**Protein content of human HFF-1 foreskin fibroblasts cultured with fetal bovine serum [1-501 of 4015]**

HFF-1 human foreskin fibroblasts were grown in standard medium with 10% fetal bovine serum, then switched to medium containing 5% fetal bovine serum for 48 hours before lysis. This is the control condition in a study testing whether serum from hibernating or active brown bears changes the human fibroblast proteome. Proteins were separated briefly by gel electrophoresis, digested with trypsin and quantified by label-free mass spectrometry. The search used only human sequences, so bovine proteins from the serum would not be reported.

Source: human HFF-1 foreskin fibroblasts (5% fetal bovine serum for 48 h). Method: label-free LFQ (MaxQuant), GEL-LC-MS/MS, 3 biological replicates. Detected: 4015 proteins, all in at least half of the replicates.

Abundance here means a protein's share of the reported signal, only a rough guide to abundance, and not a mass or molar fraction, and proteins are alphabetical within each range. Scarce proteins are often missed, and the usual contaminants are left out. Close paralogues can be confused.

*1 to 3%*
- ANXA2/ANXA2P2 Annexin A2 [P07355]
- EEF1A1/EEF1A1P5 Elongation factor 1-alpha 1 [P68104]
- GAPDH Glyceraldehyde-3-phosphate dehydrogenase [P04406]
- H4C1 Histone H4 [P62805]
- PFN1 Profilin-1 [P07737]
- VIM Vimentin [P08670]

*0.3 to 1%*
- ACTC1/ACTA1 Actin, alpha cardiac muscle 1 [P68032]
- ACTN1 Alpha-actinin-1 [P12814]
- ALDOA Fructose-bisphosphate aldolase A [P04075]
- ANXA1 Annexin A1 [P04083]
- ANXA5 Annexin A5 [P08758]
- CAV1 Caveolin-1 [Q03135]
- CFL1 Cofilin-1 [P23528]
- CSE1L Exportin-2 [P55060]
- EEF2 Elongation factor 2 [P13639]
- ENO1 Alpha-enolase [P06733]
- GSTP1 Glutathione S-transferase P [P09211]
- H2BC4/H2BC12L/H2BC12/… Histone H2B type 1-C/E/F/G/I [P62807]
- H3C15/H3-4/H3-3A/… Histone H3.2 [Q71DI3]
- HSP90AA1 Heat shock protein HSP 90-alpha [P07900]
- HSPA8 Heat shock cognate 71 kDa protein [P11142]
- HSPB1 Heat shock protein beta-1 [P04792]
- LDHA L-lactate dehydrogenase A chain [P00338]
- LDHB L-lactate dehydrogenase B chain [P07195]
- LGALS1 Galectin-1 [P09382]
- MYL6 Myosin light polypeptide 6 [P60660]
- MYOF Myoferlin [Q9NZM1]
- PKM Pyruvate kinase PKM [P14618]
- PPIA Peptidyl-prolyl cis-trans isomerase A [P62937]
- PPIB Peptidyl-prolyl cis-trans isomerase B [P23284]
- PRDX1 Peroxiredoxin-1 [Q06830]
- PRDX6 Peroxiredoxin-6 [P30041]
- RAN GTP-binding nuclear protein Ran [P62826]
- RPL10 Large ribosomal subunit protein uL16 [P27635]
- RPL18A Large ribosomal subunit protein eL20 [Q02543]
- RPL21 Large ribosomal subunit protein eL21 [P46778]
- RPS27A/UBA52/UBB/… Ubiquitin-ribosomal protein eS31 fusion protein [P62979]
- RPS7 Small ribosomal subunit protein eS7 [P62081]
- S100A6 Protein S100-A6 [P06703]
- TAGLN Transgelin [Q01995]
- TPI1 Triosephosphate isomerase [P60174]
- TUBB Tubulin beta chain [P07437]
- YWHAZ 14-3-3 protein zeta/delta [P63104]

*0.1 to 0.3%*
- ACTB Actin, cytoplasmic 1 [P60709]
- ACTG1 Actin, cytoplasmic 2 [P63261]
- ACTN4 Alpha-actinin-4 [O43707]
- AKR1B1 Aldo-keto reductase family 1 member B1 [P15121]
- ANPEP Aminopeptidase N [P15144]
- ANXA6 Annexin A6 [P08133]
- ARF4 ADP-ribosylation factor 4 [P18085]
- ARHGDIA Rho GDP-dissociation inhibitor 1 [P52565]
- ARPC3 Actin-related protein 2/3 complex subunit 3 [O15145]
- ARPC4 Actin-related protein 2/3 complex subunit 4 [P59998]
- ATIC Bifunctional purine biosynthesis protein ATIC [P31939]
- ATP5F1B ATP synthase F(1) complex subunit beta, mitochondrial [P06576]
- ATP5PO ATP synthase peripheral stalk subunit OSCP, mitochondrial [P48047]
- CALR Calreticulin [P27797]
- CAP1 Adenylyl cyclase-associated protein 1 [Q01518]
- CCT3 T-complex protein 1 subunit gamma [P49368]
- CD44 CD44 antigen [P16070]
- CD59 CD59 glycoprotein [P13987]
- CD63 CD63 antigen [P08962]
- CDC42 Cell division control protein 42 homolog [P60953]
- CIT Citron Rho-interacting kinase [O14578]
- CLIC1 Chloride intracellular channel protein 1 [O00299]
- CLTC Clathrin heavy chain 1 [Q00610]
- CSRP1 Cysteine and glycine-rich protein 1 [P21291]
- CTSD Cathepsin D [P07339]
- CYB5R3 NADH-cytochrome b5 reductase 3 [P00387]
- DSTN Destrin [P60981]
- EEF1D Elongation factor 1-delta [P29692]
- EEF1G Elongation factor 1-gamma [P26641]
- EIF4A1 Eukaryotic initiation factor 4A-I [P60842]
- EIF5A/EIF5AL1/EIF5A2 Eukaryotic translation initiation factor 5A-1 [P63241]
- FGD1 FYVE, RhoGEF and PH domain-containing protein 1 [P98174]
- FLNA Filamin-A [P21333]
- FN1 Fibronectin [P02751]
- GEMIN4 Gem-associated protein 4 [P57678]
- GOLGA3 Golgin subfamily A member 3 [Q08378]
- GOLIM4 Golgi integral membrane protein 4 [O00461]
- GPNMB Transmembrane glycoprotein NMB [Q14956]
- GSTO1 Glutathione S-transferase omega-1 [P78417]
- H2AC14/H2AC12/H2AJ/… Histone H2A type 1-J [Q99878]
- HMGB1/HMGB1P1 High mobility group protein B1 [P09429]
- HNRNPA1 Heterogeneous nuclear ribonucleoprotein A1 [P09651]
- HNRNPA2B1 Heterogeneous nuclear ribonucleoproteins A2/B1 [P22626]
- HNRNPC/HNRNPCL4/HNRNPCL1/… Heterogeneous nuclear ribonucleoproteins C1/C2 [P07910]
- HNRNPK Heterogeneous nuclear ribonucleoprotein K [P61978]
- HNRNPU Heterogeneous nuclear ribonucleoprotein U [Q00839]
- HSP90AB1 Heat shock protein HSP 90-beta [P08238]
- HSP90AB2P Putative heat shock protein HSP 90-beta 2 [Q58FF8]
- HSP90B1 Endoplasmin [P14625]
- HSPA5 Endoplasmic reticulum chaperone BiP [P11021]
- ITGB1 Integrin beta-1 [P05556]
- KANK2 KN motif and ankyrin repeat domain-containing protein 2 [Q63ZY3]
- LAMP1 Lysosome-associated membrane glycoprotein 1 [P11279]
- LMNA Prelamin-A/C [P02545]
- LRRC59 Leucine-rich repeat-containing protein 59 [Q96AG4]
- MDH2 Malate dehydrogenase, mitochondrial [P40926]
- MFSD1 Lysosomal dipeptide transporter MFSD1 [Q9H3U5]
- MGST1 Microsomal glutathione S-transferase 1 [P10620]
- MIF Macrophage migration inhibitory factor [P14174]
- MSN Moesin [P26038]
- MT-CO2 Cytochrome c oxidase subunit 2 [P00403]
- MYDGF Myeloid-derived growth factor [Q969H8]
- MYH9 Myosin-9 [P35579]
- NGEF Ephexin-1 [Q8N5V2]
- NME2/NME2P1 Nucleoside diphosphate kinase B [P22392]
- NPM1 Nucleophosmin [P06748]
- NQO1 NAD(P)H dehydrogenase [quinone] 1 [P15559]
- PARK7 Parkinson disease protein 7 [Q99497]
- PCBP1 Poly(rC)-binding protein 1 [Q15365]
- PEBP1 Phosphatidylethanolamine-binding protein 1 [P30086]
- PGAM1 Phosphoglycerate mutase 1 [P18669]
- PGK1 Phosphoglycerate kinase 1 [P00558]
- PRDX2 Peroxiredoxin-2 [P32119]
- PRDX3 Thioredoxin-dependent peroxide reductase, mitochondrial [P30048]
- PTGES3 Prostaglandin E synthase 3 [Q15185]
- RAB5C Ras-related protein Rab-5C [P51148]
- RAB7A Ras-related protein Rab-7a [P51149]
- RAC1/RAC3 Ras-related C3 botulinum toxin substrate 1 [P63000]
- RACK1 Small ribosomal subunit protein RACK1 [P63244]
- RPL10A Large ribosomal subunit protein uL1 [P62906]
- RPL11 Large ribosomal subunit protein uL5 [P62913]
- RPL12 Large ribosomal subunit protein uL11 [P30050]
- RPL13 Large ribosomal subunit protein eL13 [P26373]
- RPL13A Large ribosomal subunit protein uL13 [P40429]
- RPL14 Large ribosomal subunit protein eL14 [P50914]
- RPL17 Large ribosomal subunit protein uL22 [P18621]
- RPL18 Large ribosomal subunit protein eL18 [Q07020]
- RPL22 Large ribosomal subunit protein eL22 [P35268]
- RPL23 Large ribosomal subunit protein uL14 [P62829]
- RPL23A Large ribosomal subunit protein uL23 [P62750]
- RPL24 Large ribosomal subunit protein eL24 [P83731]
- RPL26 Large ribosomal subunit protein uL24 [P61254]
- RPL27 Large ribosomal subunit protein eL27 [P61353]
- RPL27A Large ribosomal subunit protein uL15 [P46776]
- RPL30 Large ribosomal subunit protein eL30 [P62888]
- RPL31 Large ribosomal subunit protein eL31 [P62899]
- RPL34 Large ribosomal subunit protein eL34 [P49207]
- RPL35 Large ribosomal subunit protein uL29 [P42766]
- RPL7 Large ribosomal subunit protein uL30 [P18124]
- RPL7A Large ribosomal subunit protein eL8 [P62424]
- RPL8 Large ribosomal subunit protein uL2 [P62917]
- RPLP0/RPLP0P6 Large ribosomal subunit protein uL10 [P05388]
- RPS10 Small ribosomal subunit protein eS10 [P46783]
- RPS11 Small ribosomal subunit protein uS17 [P62280]
- RPS12 Small ribosomal subunit protein eS12 [P25398]
- RPS13 Small ribosomal subunit protein uS15 [P62277]
- RPS14 Small ribosomal subunit protein uS11 [P62263]
- RPS15A Small ribosomal subunit protein uS8 [P62244]
- RPS16 Small ribosomal subunit protein uS9 [P62249]
- RPS17 Small ribosomal subunit protein eS17 [P08708]
- RPS18 Small ribosomal subunit protein uS13 [P62269]
- RPS19 Small ribosomal subunit protein eS19 [P39019]
- RPS2 Small ribosomal subunit protein uS5 [P15880]
- RPS20 Small ribosomal subunit protein uS10 [P60866]
- RPS23 Small ribosomal subunit protein uS12 [P62266]
- RPS25 Small ribosomal subunit protein eS25 [P62851]
- RPS3 Small ribosomal subunit protein uS3 [P23396]
- RPS3A Small ribosomal subunit protein eS1 [P61247]
- RPS4X Small ribosomal subunit protein eS4, X isoform [P62701]
- RPS5 Small ribosomal subunit protein uS7 [P46782]
- RPS8 Small ribosomal subunit protein eS8 [P62241]
- RPS9 Small ribosomal subunit protein uS4 [P46781]
- RPSA/RPSA2 Small ribosomal subunit protein uS2 [P08865]
- RTN4 Reticulon-4 [Q9NQC3]
- SEC22B Vesicle-trafficking protein SEC22b [O75396]
- SERPINH1 Serpin H1 [P50454]
- SLC25A3 Solute carrier family 25 member 3 [Q00325]
- STX8 Syntaxin-8 [Q9UNK0]
- TAGLN2 Transgelin-2 [P37802]
- THY1 Thy-1 membrane glycoprotein [P04216]
- TKT Transketolase [P29401]
- TMED10 Transmembrane emp24 domain-containing protein 10 [P49755]
- TPM4 Tropomyosin alpha-4 chain [P67936]
- TPT1 Translationally-controlled tumor protein [P13693]
- TTN Titin [Q8WZ42]
- TXN Thioredoxin [P10599]
- UCHL1 Ubiquitin carboxyl-terminal hydrolase isozyme L1 [P09936]
- VAT1 Synaptic vesicle membrane protein VAT-1 homolog [Q99536]
- VCL Vinculin [P18206]
- VCP Transitional endoplasmic reticulum ATPase [P55072]
- VDAC1 Non-selective voltage-gated ion channel VDAC1 [P21796]
- VDAC2 Non-selective voltage-gated ion channel VDAC2 [P45880]
- YPEL5 Protein yippee-like 5 [P62699]
- YWHAE 14-3-3 protein epsilon [P62258]

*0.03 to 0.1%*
- ACAT2 Acetyl-CoA acetyltransferase, cytosolic [Q9BWD1]
- ACLY ATP-citrate synthase [P53396]
- ACTR1A Alpha-centractin [P61163]
- ACTR2 Actin-related protein 2 [P61160]
- ACTR3 Actin-related protein 3 [P61158]
- ADH5 Alcohol dehydrogenase class-3 [P11766]
- AHCY Adenosylhomocysteinase [P23526]
- AK1 Adenylate kinase isoenzyme 1 [P00568]
- AKR1A1 Aldo-keto reductase family 1 member A1 [P14550]
- ALDH1A1 Aldehyde dehydrogenase 1A1 [P00352]
- ALDOC Fructose-bisphosphate aldolase C [P09972]
- ANP32B Acidic leucine-rich nuclear phosphoprotein 32 family member B [Q92688]
- ANXA4 Annexin A4 [P09525]
- AP2B1 AP-2 complex subunit beta [P63010]
- AP2S1 AP-2 complex subunit sigma [P53680]
- APRT Adenine phosphoribosyltransferase [P07741]
- ARCN1 Coatomer subunit delta [P48444]
- ARHGAP1 Rho GTPase-activating protein 1 [Q07960]
- ARL1 ADP-ribosylation factor-like protein 1 [P40616]
- ARL3 ADP-ribosylation factor-like protein 3 [P36405]
- ARL6IP1 ADP-ribosylation factor-like protein 6-interacting protein 1 [Q15041]
- ARPC1B Actin-related protein 2/3 complex subunit 1B [O15143]
- ARPC2 Actin-related protein 2/3 complex subunit 2 [O15144]
- ARPC5 Actin-related protein 2/3 complex subunit 5 [O15511]
- ATP1A1 Sodium/potassium-transporting ATPase subunit alpha-1 [P05023]
- ATP5F1A ATP synthase F(1) complex subunit alpha, mitochondrial [P25705]
- ATP5F1C ATP synthase F(1) complex subunit gamma, mitochondrial [P36542]
- ATP5MG ATP synthase F(0) complex subunit g, mitochondrial [O75964]
- ATP5PB ATP synthase peripheral stalk subunit b, mitochondrial [P24539]
- BCAP31 B-cell receptor-associated protein 31 [P51572]
- BLVRB Flavin reductase (NADPH) [P30043]
- BTF3 Transcription factor BTF3 [P20290]
- C1orf198 Uncharacterized protein C1orf198 [Q9H425]
- CALD1 Caldesmon [Q05682]
- CALM3/CALM2/CALM1 Calmodulin-3 [P0DP25]
- CALU Calumenin [O43852]
- CANX Calnexin [P27824]
- CAPN2 Calpain-2 catalytic subunit [P17655]
- CAPNS1 Calpain small subunit 1 [P04632]
- CAPZA1 F-actin-capping protein subunit alpha-1 [P52907]
- CAPZB F-actin-capping protein subunit beta [P47756]
- CARHSP1 Calcium-regulated heat-stable protein 1 [Q9Y2V2]
- CAVIN1 Caveolae-associated protein 1 [Q6NZI2]
- CAVIN3 Caveolae-associated protein 3 [Q969G5]
- CBR1 Carbonyl reductase [NADPH] 1 [P16152]
- CBR3 Carbonyl reductase [NADPH] 3 [O75828]
- CCN1 CCN family member 1 [O00622]
- CCT2 T-complex protein 1 subunit beta [P78371]
- CCT4 T-complex protein 1 subunit delta [P50991]
- CCT5 T-complex protein 1 subunit epsilon [P48643]
- CCT6A T-complex protein 1 subunit zeta [P40227]
- CCT7 T-complex protein 1 subunit eta [Q99832]
- CCT8 T-complex protein 1 subunit theta [P50990]
- CD9 CD9 antigen [P21926]
- CFL2 Cofilin-2 [Q9Y281]
- CKAP4 Cytoskeleton-associated protein 4 [Q07065]
- CLIC4 Chloride intracellular channel protein 4 [Q9Y696]
- CMPK1 UMP-CMP kinase [P30085]
- CNN2 Calponin-2 [Q99439]
- COL1A1 Collagen alpha-1(I) chain [P02452]
- COL6A1 Collagen alpha-1(VI) chain [P12109]
- COL6A2 Collagen alpha-2(VI) chain [P12110]
- COPA Coatomer subunit alpha [P53621]
- COPB1 Coatomer subunit beta [P53618]
- COPG1 Coatomer subunit gamma-1 [Q9Y678]
- CORO1C Coronin-1C [Q9ULV4]
- COTL1 Coactosin-like protein [Q14019]
- COX4I1 Cytochrome c oxidase subunit 4 isoform 1, mitochondrial [P13073]
- CRYAB Alpha-crystallin B chain [P02511]
- CS Citrate synthase, mitochondrial [O75390]
- CSTB Cystatin-B [P04080]
- CTSA Lysosomal protective protein [P10619]
- CTSB Cathepsin B [P07858]
- CYB5B Cytochrome b5 type B [O43169]
- CYCS Cytochrome c [P99999]
- DBN1 Drebrin [Q16643]
- DDOST Dolichyl-diphosphooligosaccharide--protein glycosyltransferase 48 kDa subunit [P39656]
- DDT/DDTL D-dopachrome decarboxylase [P30046]
- DHX9 ATP-dependent RNA helicase A [Q08211]
- DPYSL2 Dihydropyrimidinase-related protein 2 [Q16555]
- ECHS1 Enoyl-CoA hydratase, mitochondrial [P30084]
- EEF1B2 Elongation factor 1-beta [P24534]
- EHD2 EH domain-containing protein 2 [Q9NZN4]
- EIF3A Eukaryotic translation initiation factor 3 subunit A [Q14152]
- EIF3I Eukaryotic translation initiation factor 3 subunit I [Q13347]
- EIF4E Eukaryotic translation initiation factor 4E [P06730]
- EIF4H Eukaryotic translation initiation factor 4H [Q15056]
- EIF6 Eukaryotic translation initiation factor 6 [P56537]
- ENG Endoglin [P17813]
- EPRS1 Bifunctional glutamate/proline--tRNA ligase [P07814]
- ERH Enhancer of rudimentary homolog [P84090]
- ERP29 Endoplasmic reticulum resident protein 29 [P30040]
- ESYT1 Extended synaptotagmin-1 [Q9BSJ8]
- EVPL Envoplakin [Q92817]
- FAU Ubiquitin-like FUBI-ribosomal protein eS30 fusion protein [P62861]
- FDPS Farnesyl pyrophosphate synthase [P14324]
- FHL1 Four and a half LIM domains protein 1 [Q13642]
- FKBP1A Peptidyl-prolyl cis-trans isomerase FKBP1A [P62942]
- FLNC Filamin-C [Q14315]
- FSCN1 Fascin [Q16658]
- FTH1 Ferritin heavy chain [P02794]
- FTL Ferritin light chain [P02792]
- G6PD Glucose-6-phosphate 1-dehydrogenase [P11413]
- GANAB Neutral alpha-glucosidase AB [Q14697]
- GARS1 Glycine--tRNA ligase [P41250]
- GDI2 Rab GDP dissociation inhibitor beta [P50395]
- GGA1 ADP-ribosylation factor-binding protein GGA1 [Q9UJY5]
- GGCX Vitamin K-dependent gamma-carboxylase [P38435]
- GLO1 Lactoylglutathione lyase [Q04760]
- GLUD1/GLUD2 Glutamate dehydrogenase 1, mitochondrial [P00367]
- GNB1 Guanine nucleotide-binding protein G(I)/G(S)/G(T) subunit beta-1 [P62873]
- GOT2 Aspartate aminotransferase, mitochondrial [P00505]
- GPI Glucose-6-phosphate isomerase [P06744]
- GPX8 Probable glutathione peroxidase 8 [Q8TED1]
- GSN Gelsolin [P06396]
- GSTM3 Glutathione S-transferase Mu 3 [P21266]
- H1-5 Histone H1.5 [P16401]
- H2AZ2/H2AZ1 Histone H2A.V [Q71UI9]
- HDLBP Vigilin [Q00341]
- HEBP1 Heme-binding protein 1 [Q9NRV9]
- HEXB Beta-hexosaminidase subunit beta [P07686]
- HINT1 Adenosine 5'-monophosphoramidase HINT1 [P49773]
- HK1 Hexokinase-1 [P19367]
- HMGB2 High mobility group protein B2 [P26583]
- HNRNPA0 Heterogeneous nuclear ribonucleoprotein A0 [Q13151]
- HNRNPA3 Heterogeneous nuclear ribonucleoprotein A3 [P51991]
- HNRNPAB Heterogeneous nuclear ribonucleoprotein A/B [Q99729]
- HNRNPD Heterogeneous nuclear ribonucleoprotein D0 [Q14103]
- HNRNPM Heterogeneous nuclear ribonucleoprotein M [P52272]
- HSPA1B/HSPA1A Heat shock 70 kDa protein 1B [P0DMV9]
- HSPA4 Heat shock 70 kDa protein 4 [P34932]
- HSPA9 Stress-70 protein, mitochondrial [P38646]
- HSPD1 60 kDa heat shock protein, mitochondrial [P10809]
- HSPE1 10 kDa heat shock protein, mitochondrial [P61604]
- HTRA1 Serine protease HTRA1 [Q92743]
- HYOU1 Hypoxia up-regulated protein 1 [Q9Y4L1]
- IARS1 Isoleucine--tRNA ligase, cytoplasmic [P41252]
- IDH1 Isocitrate dehydrogenase [NADP] cytoplasmic [O75874]
- IGF2R Cation-independent mannose-6-phosphate receptor [P11717]
- IGLL5/IGLC1 Immunoglobulin lambda-1 light chain [P0DOX8]
- ILF2 Interleukin enhancer-binding factor 2 [Q12905]
- ILF3 Interleukin enhancer-binding factor 3 [Q12906]
- IPO5 Importin-5 [O00410]
- IPO7 Importin-7 [O95373]
- IQGAP1 Ras GTPase-activating-like protein IQGAP1 [P46940]
- IRF2BPL Probable E3 ubiquitin-protein ligase IRF2BPL [Q9H1B7]
- ITGA2 Integrin alpha-2 [P17301]
- ITGB6 Integrin beta-6 [P18564]
- KDSR 3-ketodihydrosphingosine reductase [Q06136]
- KPNA2 Importin subunit alpha-1 [P52292]
- KPNB1 Importin subunit beta-1 [Q14974]
- LAMP2 Lysosome-associated membrane glycoprotein 2 [P13473]
- LASP1 LIM and SH3 domain protein 1 [Q14847]
- LGALS3 Galectin-3 [P17931]
- MAP1S Microtubule-associated protein 1S [Q66K74]
- MAPRE1 Microtubule-associated protein RP/EB family member 1 [Q15691]
- MATR3 Matrin-3 [P43243]
- MDH1 Malate dehydrogenase, cytoplasmic [P40925]
- MRPL44 Large ribosomal subunit protein mL44 [Q9H9J2]
- MVP Major vault protein [Q14764]
- MYL1/MYL3 Myosin light chain 1/3, skeletal muscle isoform [P05976]
- MYL12A/MYL12B Myosin regulatory light chain 12A [P19105]
- MYO1C Unconventional myosin-Ic [O00159]
- NACA Nascent polypeptide-associated complex subunit alpha, muscle-specific form [E9PAV3]
- NCL Nucleolin [P19338]
- NIBAN2 Protein Niban 2 [Q96TA1]
- NME1 Nucleoside diphosphate kinase A [P15531]
- NUDC Nuclear migration protein nudC [Q9Y266]
- NUDT21 Cleavage and polyadenylation specificity factor subunit 5 [O43809]
- NUTF2 Nuclear transport factor 2 [P61970]
- OLA1 Obg-like ATPase 1 [Q9NTK5]
- P4HB Protein disulfide-isomerase [P07237]
- PABPC1 Polyadenylate-binding protein 1 [P11940]
- PAICS Bifunctional phosphoribosylaminoimidazole carboxylase/phosphoribosylaminoimidazole succinocarboxamide synthetase [P22234]
- PCBP2 Poly(rC)-binding protein 2 [Q15366]
- PCNA Proliferating cell nuclear antigen [P12004]
- PDCD6IP Programmed cell death 6-interacting protein [Q8WUM4]
- PDIA3 Protein disulfide-isomerase A3 [P30101]
- PDIA6 Protein disulfide-isomerase A6 [Q15084]
- PDS5B Sister chromatid cohesion protein PDS5 homolog B [Q9NTI5]
- PGD 6-phosphogluconate dehydrogenase, decarboxylating [P52209]
- PGLS 6-phosphogluconolactonase [O95336]
- PGRMC1 Membrane-associated progesterone receptor component 1 [O00264]
- PHB1 Prohibitin 1 [P35232]
- PHB2 Prohibitin-2 [Q99623]
- PIK3C3 Phosphatidylinositol 3-kinase catalytic subunit type 3 [Q8NEB9]
- PLEC Plectin [Q15149]
- PLIN3 Perilipin-3 [O60664]
- PLP2 Proteolipid protein 2 [Q04941]
- PLS3 Plastin-3 [P13797]
- PPP2R1A Serine/threonine-protein phosphatase 2A 65 kDa regulatory subunit A alpha isoform [P30153]
- PRDX4 Peroxiredoxin-4 [Q13162]
- PRDX5 Peroxiredoxin-5, mitochondrial [P30044]
- PRKCSH Glucosidase 2 subunit beta [P14314]
- PSMA1 Proteasome subunit alpha type-1 [P25786]
- PSMA3 Proteasome subunit alpha type-3 [P25788]
- PSMA4 Proteasome subunit alpha type-4 [P25789]
- PSMA5 Proteasome subunit alpha type-5 [P28066]
- PSMA6 Proteasome subunit alpha type-6 [P60900]
- PSMA7 Proteasome subunit alpha type-7 [O14818]
- PSMB1 Proteasome subunit beta type-1 [P20618]
- PSMB3 Proteasome subunit beta type-3 [P49720]
- PSMB4 Proteasome subunit beta type-4 [P28070]
- PSMB5 Proteasome subunit beta type-5 [P28074]
- PSMB6 Proteasome subunit beta type-6 [P28072]
- PSMD14 26S proteasome non-ATPase regulatory subunit 14 [O00487]
- PSMD2 26S proteasome non-ATPase regulatory subunit 2 [Q13200]
- PTBP1 Polypyrimidine tract-binding protein 1 [P26599]
- PTMS Parathymosin [P20962]
- RAB14 Ras-related protein Rab-14 [P61106]
- RAB18 Ras-related protein Rab-18 [Q9NP72]
- RAB1A Ras-related protein Rab-1A [P62820]
- RAB1B Ras-related protein Rab-1B [Q9H0U4]
- RAB2A Ras-related protein Rab-2A [P61019]
- RAB43 Ras-related protein Rab-43 [Q86YS6]
- RAB6A Ras-related protein Rab-6A [P20340]
- RALA Ras-related protein Ral-A [P11233]
- RAP1B/RAP1BL Ras-related protein Rap-1b [P61224]
- RCN1 Reticulocalbin-1 [Q15293]
- REEP5 Receptor expression-enhancing protein 5 [Q00765]
- REXO2 Oligoribonuclease, mitochondrial [Q9Y3B8]
- RHOA Transforming protein RhoA [P61586]
- RHOC Rho-related GTP-binding protein RhoC [P08134]
- RHOT2 Mitochondrial Rho GTPase 2 [Q8IXI1]
- RNH1 Ribonuclease inhibitor [P13489]
- RPL15 Large ribosomal subunit protein eL15 [P61313]
- RPL19 Large ribosomal subunit protein eL19 [P84098]
- RPL28 Large ribosomal subunit protein eL28 [P46779]
- RPL3 Large ribosomal subunit protein uL3 [P39023]
- RPL35A Large ribosomal subunit protein eL33 [P18077]
- RPL38 Large ribosomal subunit protein eL38 [P63173]
- RPL4 Large ribosomal subunit protein uL4 [P36578]
- RPL5 Large ribosomal subunit protein uL18 [P46777]
- RPL6 Large ribosomal subunit protein eL6 [Q02878]
- RPL9 Large ribosomal subunit protein uL6 [P32969]
- RPLP1 Large ribosomal subunit protein P1 [P05386]
- RPLP2 Large ribosomal subunit protein P2 [P05387]
- RPN1 Dolichyl-diphosphooligosaccharide--protein glycosyltransferase subunit 1 [P04843]
- RPS15 Small ribosomal subunit protein uS19 [P62841]
- RPS26/RPS26P11 Small ribosomal subunit protein eS26 [P62854]
- RPS6 Small ribosomal subunit protein eS6 [P62753]
- RSU1 Ras suppressor protein 1 [Q15404]
- RTN3 Reticulon-3 [O95197]
- S100A10 Protein S100-A10 [P60903]
- S100A11 Protein S100-A11 [P31949]
- S100A4 Protein S100-A4 [P26447]
- SAR1A Small COPII coat GTPase SAR1A [Q9NR31]
- SBDS Ribosome maturation protein SBDS [Q9Y3A5]
- SEC11A Signal peptidase complex catalytic subunit SEC11A [P67812]
- SEC61B Protein transport protein Sec61 subunit beta [P60468]
- SEPTIN11 Septin-11 [Q9NVA2]
- SEPTIN2 Septin-2 [Q15019]
- SEPTIN7 Septin-7 [Q16181]
- SERPINB6 Serpin B6 [P35237]
- SERPINE1 Plasminogen activator inhibitor 1 [P05121]
- SET/SETSIP Protein SET [Q01105]
- SFPQ Splicing factor, proline- and glutamine-rich [P23246]
- SH3BGRL3 SH3 domain-binding glutamic acid-rich-like protein 3 [Q9H299]
- SLC25A24 Mitochondrial adenyl nucleotide antiporter SLC25A24 [Q6NUK1]
- SLC25A5 ADP/ATP translocase 2 [P05141]
- SLC25A6 ADP/ATP translocase 3 [P12236]
- SND1 Staphylococcal nuclease domain-containing protein 1 [Q7KZF4]
- SNRPA U1 small nuclear ribonucleoprotein A [P09012]
- SNRPD1 Small nuclear ribonucleoprotein Sm D1 [P62314]
- SNRPD2 Small nuclear ribonucleoprotein Sm D2 [P62316]
- SNRPD3 Small nuclear ribonucleoprotein Sm D3 [P62318]
- SNRPE Small nuclear ribonucleoprotein E [P62304]
- SNRPN/SNRPB Small nuclear ribonucleoprotein-associated protein N [P63162]
- SOD1 Superoxide dismutase [Cu-Zn] [P00441]
- SOD2 Superoxide dismutase [Mn], mitochondrial [P04179]
- SPCS2 Signal peptidase complex subunit 2 [Q15005]
- SRSF3 Serine/arginine-rich splicing factor 3 [P84103]
- SSBP1 Single-stranded DNA-binding protein, mitochondrial [Q04837]
- SSR1 Translocon-associated protein subunit alpha [P43307]
- SSR4 Translocon-associated protein subunit delta [P51571]
- STOM Stomatin [P27105]
- TALDO1 Transaldolase [P37837]
- TCP1 T-complex protein 1 subunit alpha [P17987]
- TGM2 Protein-glutamine gamma-glutamyltransferase 2 [P21980]
- THBS1 Thrombospondin-1 [P07996]
- TIMP3 Metalloproteinase inhibitor 3 [P35625]
- TLN1 Talin-1 [Q9Y490]
- TMED9 Transmembrane emp24 domain-containing protein 9 [Q9BVK6]
- TMEM109 Voltage-gated monoatomic cation channel TMEM109 [Q9BVC6]
- TMEM33 Transmembrane protein 33 [P57088]
- TOMM40 Mitochondrial import receptor subunit TOM40 homolog [O96008]
- TPM3 Tropomyosin alpha-3 chain [P06753]
- TPP1 Tripeptidyl-peptidase 1 [O14773]
- TRIM28 Transcription intermediary factor 1-beta [Q13263]
- TSC1 Hamartin [Q92574]
- TSPO Translocator protein [P30536]
- TUBA1C Tubulin alpha-1C chain [Q9BQE3]
- TUBB3 Tubulin beta-3 chain [Q13509]
- TUBB4B Tubulin beta-4B chain [P68371]
- TUBB6 Tubulin beta-6 chain [Q9BUF5]
- TUBB8 Tubulin beta-8 chain [Q3ZCM7]
- TUFM Elongation factor Tu, mitochondrial [P49411]
- TXNDC17 Thioredoxin domain-containing protein 17 [Q9BRA2]
- TXNDC5 Thioredoxin domain-containing protein 5 [Q8NBS9]
- TXNRD1 Thioredoxin reductase 1, cytoplasmic [Q16881]
- UBA1 Ubiquitin-like modifier-activating enzyme 1 [P22314]
- VDAC3 Non-selective voltage-gated ion channel VDAC3 [Q9Y277]
- VPS29 Vacuolar protein sorting-associated protein 29 [Q9UBQ0]
- WASHC5 WASH complex subunit 5 [Q12768]
- WDR1 WD repeat-containing protein 1 [O75083]
- XRCC5 X-ray repair cross-complementing protein 5 [P13010]
- XRCC6 X-ray repair cross-complementing protein 6 [P12956]
- YBX1 Y-box-binding protein 1 [P67809]
- YWHAB 14-3-3 protein beta/alpha [P31946]
- YWHAG 14-3-3 protein gamma [P61981]
- YWHAH 14-3-3 protein eta [Q04917]
- YWHAQ 14-3-3 protein theta [P27348]
- ZNF280D Zinc finger protein 280D [Q6N043]
- ZYX Zyxin [Q15942]

The top of the list is typical of a cultured mesenchymal cell: vimentin, glycolytic enzymes (GAPDH, PKM, LDHA, TPI1, ENO1, ALDOA), actin-binding proteins such as profilin-1, cofilin-1 and transgelin, several annexins, galectin-1 and caveolin-1. The actin entry is assigned to the cardiac and skeletal isoforms, but actin isoforms share most peptides, so this likely reflects the cytoplasmic and smooth-muscle actins of fibroblasts. Extracellular matrix proteins such as collagen XI alpha-1 are detected only at low levels in the cell lysate.